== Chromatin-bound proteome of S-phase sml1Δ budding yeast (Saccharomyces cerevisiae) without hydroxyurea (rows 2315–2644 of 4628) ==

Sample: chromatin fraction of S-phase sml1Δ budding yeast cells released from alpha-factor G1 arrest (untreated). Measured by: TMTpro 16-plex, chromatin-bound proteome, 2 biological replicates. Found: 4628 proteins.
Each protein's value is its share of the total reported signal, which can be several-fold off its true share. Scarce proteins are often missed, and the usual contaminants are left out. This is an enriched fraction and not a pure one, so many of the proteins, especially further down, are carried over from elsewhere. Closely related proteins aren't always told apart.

rank	symbol	share (ppm)	known location
2315	SAM50	94	mitochondrion
2316	ABP1	94	cytoplasm and cytoskeleton
2317	NVJ2	94	endoplasmic reticulum and nucleus
2318	PET10	94	lipid droplet and membrane
2319	ECM4	94	cytoplasm
2320	TPT1	94	
2321	MRPL10	94	mitochondrion
2322	CAR2	94	cytoplasm
2323	RPL17B	94	cytoplasm
2324	TOA1	94	cytoplasm and nucleus
2325	LYS20	94	cytoplasm
2326	STB4	94	nucleus
2327	THO1	93	
2328	BUD14	93	
2329	GPI16	93	endoplasmic reticulum
2330	YCR087C-A	93	nucleus and nucleolus
2331	PAN5	93	
2332	PLC1	93	
2333	VPS9	93	cytoplasm
2334	TY2B-DR1	93	cytoplasm and nucleus
2335	HEM12	93	nucleus and cytoplasm
2336	PRE2	93	cytoplasm and nucleus
2337	SDT1	93	
2338	NIP100	93	cytoplasm and cytoskeleton
2339	NTG1	93	nucleus and mitochondrion
2340	UFO1	93	
2341	ALY2	93	cytoplasm
2342	TRE2	93	membrane
2343	ALR1	93	cell membrane
2344	COQ8	93	mitochondrion
2345	RMD9	93	mitochondrion
2346	SUB1	93	nucleus
2347	YBR259W	92	
2348	SHB17	92	cytoplasm and nucleus
2349	GLO1	92	
2350	CMP2	92	
2351	PRP24	92	nucleus
2352	LAM6	92	endoplasmic reticulum
2353	INP51	92	cytoplasm and cytoskeleton
2354	GYP5	92	cytoplasm and bud
2355	PHO90	92	membrane
2356	ISA1	92	mitochondrion
2357	CPR3	92	mitochondrion
2358	SDS22	92	nucleus
2359	PEP8	92	
2360	TMA20	92	cytoplasm
2361	DAS2	92	cytoplasm and nucleus
2362	YHR097C	92	cytoplasm and nucleus
2363	ALO1	92	mitochondrion
2364	STP3	91	nucleus
2365	CHA4	91	nucleus
2366	MET32	91	cytoplasm and nucleus
2367	SLF1	91	
2368	EGD2	91	cytoplasm and nucleus
2369	SIT4	91	cytoplasm
2370	HPT1	91	cytoplasm and nucleus
2371	FAT1	91	lipid droplet and cell membrane
2372	ATG19	91	preautophagosomal structure membrane
2373	BCS1	91	mitochondrion
2374	RPB7	91	nucleus and cytoplasm
2375	EGH1	91	cytoplasm and cytosol
2376	END3	91	cell membrane and endosome membrane
2377	VPS28	91	cytoplasm and endosome
2378	AIM24	91	mitochondrion
2379	CIR1	91	mitochondrion
2380	TRZ1	91	cytoplasm and nucleus
2381	ATP7	90	mitochondrion
2382	PAN2	90	cytoplasm
2383	ERG8	90	cytoplasm
2384	RPS30B	90	cytoplasm
2385	SEF1	90	nucleus
2386	CNA1	90	
2387	NTE1	90	endoplasmic reticulum and lipid droplet
2388	RRT2	90	cytoplasm and endosome
2389	MRPS35	90	mitochondrion
2390	TPO3	90	cell membrane
2391	APE4	90	cytoplasm and vacuole
2392	PAR32	90	cytoplasm
2393	GIM3	90	
2394	BUD13	90	cytoplasm and nucleus
2395	ALY1	89	cytoplasm
2396	CUB1	89	cytoplasm and nucleus
2397	SAP185	89	
2398	COX2	89	mitochondrion
2399	SLX1	89	nucleus
2400	ARH1	89	mitochondrion
2401	PTC3	89	cytoplasm and nucleus
2402	YMR099C	89	
2403	YPL108W	88	cytoplasm
2404	YLR225C	88	cytoplasm
2405	YNL134C	88	
2406	SRV2	88	cytoplasm and cytoskeleton
2407	COQ4	88	mitochondrion
2408	MRPS18	88	mitochondrion
2409	MSB3	88	cytoplasm and bud
2410	FHN1	88	cell membrane
2411	YET1	88	endoplasmic reticulum
2412	SAM3	88	membrane and endoplasmic reticulum
2413	PDR3	88	nucleus
2414	SAP155	88	cytoplasm
2415	YOP1	88	endoplasmic reticulum and Golgi
2416	REC107	88	nucleus and chromosome
2417	YLR126C	88	cytoplasm
2418	FLC3	88	endoplasmic reticulum
2419	TRI1	87	cytoplasm and nucleus
2420	ERO1	87	endoplasmic reticulum
2421	VMA10	87	vacuole
2422	MFG1	87	nucleus
2423	SHG1	87	nucleus
2424	RRI2	87	cytoplasm and nucleus
2425	GPR1	87	cell membrane
2426	YDR131C	87	vacuole
2427	HEL1	87	
2428	NTR2	87	cytoplasm and nucleus
2429	CLP1	87	nucleus
2430	HRD3	87	endoplasmic reticulum
2431	ZEO1	87	cell membrane
2432	DIC1	86	mitochondrion
2433	ICP55	86	nucleus and mitochondrion
2434	UTR1	86	
2435	PTC1	86	peroxisome
2436	SPP382	86	cytoplasm and nucleus
2437	URA4	86	
2438	TOG1	86	nucleus
2439	RHO1	86	cell membrane and endosome membrane
2440	MTR10	86	nucleus
2441	YNG1	86	nucleus
2442	MSG5	86	
2443	SWC7	86	nucleus
2444	SRN2	86	cytoplasm and endosome
2445	MMS22	85	nucleus
2446	WHI2	85	
2447	RAF1	85	
2448	YMR265C	85	
2449	YAR1	85	
2450	MIC19	85	mitochondrion
2451	TPK2	85	
2452	DPH6	85	cytoplasm
2453	MSP1	85	mitochondrion and peroxisome
2454	STR2	85	cytoplasm and nucleus
2455	CCP1	85	mitochondrion
2456	MTC1	85	cytoplasm and cytoplasmic vesicle
2457	PHO85	85	cytoplasm and nucleus
2458	QNS1	85	
2459	PTP1	85	cytoplasm
2460	NUC1	85	mitochondrion
2461	DMA1	84	cytoplasm
2462	CDC7	84	
2463	RTN1	84	endoplasmic reticulum
2464	VSB1	84	vacuole
2465	YGR026W	84	cell membrane
2466	ALK2	84	
2467	GPB2	84	cytoplasm and mitochondrion
2468	SAS5	84	nucleus
2469	SPC98	84	nucleus and cytoplasm
2470	COF1	84	cytoplasm and cytoskeleton
2471	RGA2	84	
2472	ERG4	84	endoplasmic reticulum
2473	MRPL8	84	mitochondrion
2474	NNF2	84	endoplasmic reticulum
2475	YPT6	84	cell membrane
2476	YNG2	83	nucleus
2477	PRE4	83	cytoplasm and nucleus
2478	IDI1	83	cytoplasm
2479	SAP4	83	
2480	YKL100C	83	membrane and endoplasmic reticulum
2481	SOD2	83	mitochondrion
2482	PEP7	83	vacuole
2483	RHB1	83	cell membrane
2484	CAP2	83	cytoplasm and cytoskeleton
2485	ACH1	83	cytoplasm
2486	NNF1	83	nucleus and chromosome
2487	YDL073W	83	
2488	NPR3	83	vacuole
2489	ARD1	83	cytoplasm
2490	PEP1	82	Golgi and prevacuolar compartment membrane
2491	AI1	82	mitochondrion
2492	RPP1	82	nucleus
2493	PEF1	82	cytoplasm and nucleus
2494	CTK3	82	nucleus and nucleolus
2495	SCT1	82	endoplasmic reticulum
2496	GPI17	82	endoplasmic reticulum
2497	RIM15	82	cytoplasm and nucleus
2498	PRO1	82	cytoplasm
2499	UBP1	82	
2500	OCA2	82	cytoplasm
2501	MTD1	82	cytoplasm and nucleus
2502	URE2	82	cytoplasm
2503	KIC1	82	
2504	FPK1	82	cytoplasm and cell membrane
2505	MTG2	82	mitochondrion
2506	RAD34	82	nucleus
2507	SAP190	81	cytoplasm
2508	SLD5	81	nucleus
2509	AEP2	81	mitochondrion
2510	SAP30	81	nucleus
2511	MNP1	81	mitochondrion
2512	TMA22	81	cytoplasm
2513	GFD2	81	
2514	BMT2	81	nucleus and nucleolus
2515	MRPS5	81	mitochondrion
2516	TSL1	81	cytoplasm
2517	TRM8	81	nucleus
2518	COG5	81	Golgi
2519	RSM28	81	mitochondrion
2520	SED4	81	endoplasmic reticulum and Golgi
2521	IFM1	81	mitochondrion
2522	RRP42	81	cytoplasm and nucleus
2523	MAD2	81	nucleus
2524	EXG2	80	cell membrane
2525	DAP1	80	
2526	ART5	80	
2527	DID4	80	cytoplasm and endosome membrane
2528	PET309	80	mitochondrion
2529	MRPL24	80	mitochondrion
2530	DUS1	80	
2531	ISC1	80	endoplasmic reticulum and mitochondrion
2532	MRPS9	80	mitochondrion
2533	CTS2	80	secreted
2534	DEG1	80	nucleus
2535	YPR127W	80	cytoplasm and nucleus
2536	ADD66	80	cytoplasm
2537	IMP2'	79	
2538	THR1	79	
2539	YML119W	79	
2540	MRPL7	79	mitochondrion
2541	TOM20	79	mitochondrion
2542	YIL001W	79	
2543	MDS3	79	cytoplasm
2544	PDC6	79	cytoplasm
2545	YLR177W	79	cytoplasm
2546	CUZ1	79	cytoplasm and nucleus
2547	RTK1	79	
2548	MSC7	79	endoplasmic reticulum
2549	ULA1	79	
2550	YKR011C	79	
2551	RAD18	79	nucleus
2552	RAD55	79	nucleus
2553	THP1	79	nucleus
2554	IBD2	79	cytoplasm and cytoskeleton
2555	HNT1	79	
2556	NDI1	79	mitochondrion
2557	MLF3	78	cytoplasm
2558	UBP13	78	
2559	SKG3	78	cytoplasm and bud neck
2560	SYT1	78	cytoplasm
2561	CPR7	78	
2562	PAH1	78	cytoplasm and nucleus
2563	TIF11	78	
2564	SPC24	78	nucleus and chromosome
2565	MMT2	78	mitochondrion
2566	BCK2	78	
2567	GRS2	78	cytoplasm
2568	ATG17	78	cytoplasm and preautophagosomal structure membrane
2569	YMR226C	78	cytoplasm and nucleus
2570	BEM4	78	nucleus and cytoplasm
2571	PSD1	77	mitochondrion and lipid droplet
2572	GUK1	77	
2573	YDR239C	77	cytoplasm
2574	FRQ1	77	bud membrane
2575	GAD1	77	
2576	SHE2	77	cytoplasm and nucleus
2577	FLC1	77	endoplasmic reticulum
2578	PRM3	77	nucleus and cytoplasm
2579	REE1	77	cytoplasm
2580	FMP10	77	mitochondrion
2581	RNH202	77	nucleus
2582	BZZ1	77	cytoplasm and cytoskeleton
2583	MET30	77	cytoplasm and nucleus
2584	CAC2	77	nucleus
2585	AAH1	76	cytoplasm and nucleus
2586	CLC1	76	cytoplasmic vesicle membrane and membrane
2587	OPT1	76	cell membrane
2588	RDS2	76	cytoplasm and nucleus
2589	MPM1	76	mitochondrion
2590	TY1B-DR3	76	cytoplasm and nucleus
2591	MRPS28	76	mitochondrion
2592	SEC72	76	cytoplasm
2593	ATG1	76	cytoplasm and preautophagosomal structure membrane
2594	SSO1	76	membrane
2595	ALB1	76	cytoplasm and nucleus
2596	SRB5	76	nucleus
2597	DCC1	76	
2598	YKL023W	76	cytoplasm
2599	ERP2	76	endoplasmic reticulum
2600	FDC1	75	cytoplasm
2601	BAP2	75	cell membrane
2602	ALG2	75	endoplasmic reticulum
2603	SAL1	75	mitochondrion
2604	BET4	75	
2605	YGR122W	75	
2606	ATP25	75	mitochondrion
2607	COQ6	75	mitochondrion
2608	YDR249C	75	
2609	YOL075C	75	membrane
2610	NRK1	75	
2611	VPS8	75	Golgi
2612	GOS1	75	Golgi
2613	ATF2	75	lipid droplet and endoplasmic reticulum
2614	CAR1	75	
2615	ATG34	75	preautophagosomal structure membrane
2616	PNC1	75	cytoplasm and nucleus
2617	HOC1	75	Golgi
2618	TUB1	74	cytoplasm and cytoskeleton
2619	PTP2	74	cytoplasm and nucleus
2620	SAF1	74	
2621	SLD7	74	nucleus and cytoplasm
2622	MNR2	74	membrane
2623	URA1	74	cytoplasm
2624	FRE1	74	cell membrane
2625	YME1	74	mitochondrion
2626	YMC2	74	mitochondrion
2627	PUP3	74	cytoplasm and nucleus
2628	VMA22	74	
2629	RPL37A	74	cytoplasm
2630	BOP3	74	cytoplasm and nucleus
2631	UBX2	74	endoplasmic reticulum
2632	MLC2	74	bud neck
2633	FCP1	74	nucleus
2634	CBP2	74	mitochondrion
2635	PLP2	74	cytoplasm
2636	FET4	74	membrane
2637	RCF2	74	mitochondrion
2638	CCH1	74	cell membrane
2639	TYW3	73	
2640	SRP21	73	cytoplasm and nucleus
2641	SKP2	73	cytoplasm
2642	HIS1	73	cytoplasm
2643	DPH5	73	cytoplasm
2644	STE2	73	cell membrane